PA3731 PspA/IM30 family protein in Pseudomonas aeruginosa

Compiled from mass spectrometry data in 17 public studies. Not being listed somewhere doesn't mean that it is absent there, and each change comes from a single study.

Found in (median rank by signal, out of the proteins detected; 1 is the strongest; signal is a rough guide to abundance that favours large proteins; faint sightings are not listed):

cultured cells (Pseudomonas aeruginosa with Pseudomonas phage WCHPA-P1) — no. 430 of 3400 (1 study)
cultured cells — no. 510 of 2800 (10 studies, middle half 330 to 780)
intracellular in epithelial cells (Pseudomonas aeruginosa with Homo sapiens) — no. 760 of 4200 (1 study)
cultured cells (Pseudomonas aeruginosa with Pseudomonas phage phiKZ) — no. 1000 of 3000 (2 studies, 380 to 1700)

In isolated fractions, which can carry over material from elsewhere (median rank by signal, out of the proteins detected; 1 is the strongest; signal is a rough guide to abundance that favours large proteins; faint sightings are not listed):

cultured cells, extracellular vesicles — no. 220 of 1500 (2 studies, 220 to 230)
cultured cells, cell surface — no. 250 of 930 (1 study)
cultured cells, soluble fraction — no. 390 of 2200 (1 study)

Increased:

carbenicillin (4 h) vs untreated 4 h control, in Pseudomonas aeruginosa clinical isolate LESlike1 grown in cation-adjusted Mueller-Hinton broth: 1.7× (n=4)
10 µM D3 vs DMSO, in Pseudomonas aeruginosa PAO1 cells: 1.7× (n=4)

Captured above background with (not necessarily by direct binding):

heme probe IW02 vs DMSO, in probe-labelled, biotin-enriched proteins from Pseudomonas aeruginosa PAO1 cells: 3× (n=4)